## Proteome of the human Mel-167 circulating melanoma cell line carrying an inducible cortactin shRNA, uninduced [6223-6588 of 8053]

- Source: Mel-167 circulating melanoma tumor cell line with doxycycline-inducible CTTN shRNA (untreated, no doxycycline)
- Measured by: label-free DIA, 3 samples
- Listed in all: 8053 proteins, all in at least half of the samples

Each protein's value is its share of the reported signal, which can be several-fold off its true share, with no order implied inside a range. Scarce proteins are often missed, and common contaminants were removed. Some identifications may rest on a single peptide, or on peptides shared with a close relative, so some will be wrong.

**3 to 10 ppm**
- ABHD17A
- ABITRAM
- ABTB2
- ACTR8
- ADAMTS4
- ADGRG6
- ADH4
- ADIPOR1
- AIDA
- ALKBH4
- ALS2
- AMACR
- ANAPC16
- ANKIB1
- AP4S1
- AP5Z1
- ARHGAP24
- ARHGAP32
- ARHGEF10L
- ARHGEF18
- ARID5B
- ARL6IP6
- ARRDC1
- ARSL
- ASTE1
- ATF2
- ATF7
- ATP8B2
- AXIN1
- B3GLCT
- BAG4
- BBS9
- BIRC5
- BLZF1
- BRCA2
- BRF1
- BRI3
- BRK1
- BRPF1
- BTG1
- BTN2A1
- C15orf39
- C1orf43
- CAMK4
- CASP10
- CBR4
- CBX4
- CCDC117
- CCDC125
- CCNA2
- CD55
- CDC37L1
- CDS2
- CDV3
- CENPP
- CEP152
- CETN3
- CHEK1
- CLCN3
- CLDN1
- CLDND1
- CLSTN1
- CLTA
- CNST
- CNTN1
- CPS1
- CRACD
- CRLS1
- CTSK
- CUEDC2
- CUSTOS
- CYP1A1
- DGKA
- DGKZ
- DHRS4
- DNAAF2
- DNAL1
- DPYD
- DTL
- DUSP22
- DYM
- DZIP3
- EFR3B
- EGFR/ERBB2
- ENPP4
- ENSEMBL:ENSBTAP00000034412
- EPM2AIP1
- ESCO1
- ETV4
- FAM53B
- FAT1
- FBLL1/FBL
- FBXL15
- FNIP1
- FOXP4
- FREM1
- FTL
- FUT8
- GAS2
- GEMIN2
- GIGYF1
- GINM1
- GINS1
- GMPR
- GORAB
- GORASP2
- GTF2A1
- HMGA1
- HMGXB3
- HOOK2
- HOXD13
- HPGD
- HPS4
- ICE2
- ICMT
- IFIH1
- IFIT3
- INCENP
- INO80B
- ITFG1
- ITGA9
- ITGB1BP1
- ITPRIPL2
- JMJD4
- JUN
- JUND
- KANSL1
- KANSL2
- KAT14
- KAT2A
- KCTD18
- KCTD9
- KDM2B
- KDM5D
- KHDC4
- KHNYN
- KIAA1191
- KIF16B
- KIF20B
- KLHDC10
- KRIT1
- LACC1
- LAMTOR5
- LAPTM4B
- LDB1
- LIMCH1
- LIN37
- LIPT2
- LITAF
- LMTK2
- LRP1
- LRP10
- LRP8
- MAF1
- MAGI1
- MAN2B2
- MAP3K4
- MAP3K6
- MAP4K2
- MAPK7
- MAPRE2
- MARF1
- MARK1
- MAU2
- MBIP
- MCL1
- MEAF6
- MED29
- MED9
- MEGF9
- METTL14
- MGRN1
- Mgu
- MIB2
- MIEN1
- MIGA1
- MINDY3
- MKRN1
- MKRN2
- MLXIP
- MMS22L
- MON1B
- MRM1
- MRM2
- MRPL33
- MRPS14
- MSL1
- MTRF1
- MTRF1L
- MYH2
- MYO19
- NAA30
- NACC2
- NCAM1
- NCOA6
- NCR3LG1
- NDUFAF6
- NDUFB7
- NEDD4
- NEIL2
- NFIA
- NMNAT3
- NOP10
- NPRL3
- NRCAM
- NSMAF
- NUBP1
- NUBPL
- NUDT9
- OARD1
- OFD1
- ORMDL2
- PAAT
- PABIR1
- PAWR
- PCBD2
- PCGF6
- PCMTD2
- PCOLCE
- PCTP
- PDE3B
- PGAP6
- PGRMC1
- PICK1
- PIP5K1C
- PITPNM1
- PJA1
- PLCB1
- PLCD1
- PLEKHA4
- PLEKHG4
- POLM
- POLR2D
- PPFIBP2
- PPP1R14C
- PRC1
- PRDM15
- PRKCA
- PRKD1
- PRKD3
- PRPSAP1
- PTMS
- PYGO2
- RBFOX3/RBFOX2/RBFOX1
- RETREG3
- REV3L
- RFXAP
- RGL2
- RGS10
- RMND1
- RNF169
- RNFT1
- RP9
- RRAS
- RRP7A
- RSAD1
- RSBN1L
- RSRP1
- RUFY3
- RWDD2B
- SAMD4A
- SATB2
- SCAPER
- SDC4
- SETMAR
- SFMBT1
- SGK1
- SH3BP4
- SHPRH
- SIAE
- SIRT5
- SIRT6
- SLC19A1
- SLC20A2
- SLC25A29
- SLC2A6
- SLC35B1
- SLC37A4
- SLC38A7
- SLC41A1
- SLC6A14
- SLC6A15
- SLC6A6
- SMAD1/SMAD5
- SMAD4
- SMG5
- SNAPC4
- SNX21
- SPRYD3
- SPTY2D1
- SRSF8
- SS18L2
- ST3GAL1
- ST3GAL6
- STS
- STX16
- STX18
- STXBP5
- SULT1C2
- SURF2
- SZRD1
- TAF2
- TAF3
- TANC2
- TBC1D25
- TCAIM
- TFPT
- TIMM29
- TLCD4
- TLNRD1
- TMBIM6
- TMEM104
- TMEM106C
- TMEM128
- TMEM219
- TMEM237
- TMEM248
- TMEM50B
- TMEM94
- TOP3B/TOP3A
- TPBG
- TPRN
- TRIM41
- TRMT61A
- TSEN54
- TSPAN10
- TTC4
- TUSC2
- TUSC3
- TYSND1
- UBE2G1
- UBE2G2
- UBE2J1
- UBE2S
- UNC93B1
- USP33
- USP38
- USP54
- UTY/KDM6A
- VEZT
- VGF
- VHL
- WASF3
- WDR20
- WDR53
- WDR6
- WDR89
- WIPF1
- WWC3
- WWP1
- YBX3
- YJU2B
- ZBTB17
- ZBTB41
- ZDHHC7
- ZFHX3
- ZFX
- ZFY/ZFX
- ZHX1
- ZMYND11
- ZNF217
- ZNF507
- ZNF516
- ZNF574
- ZNF668
- ZNHIT3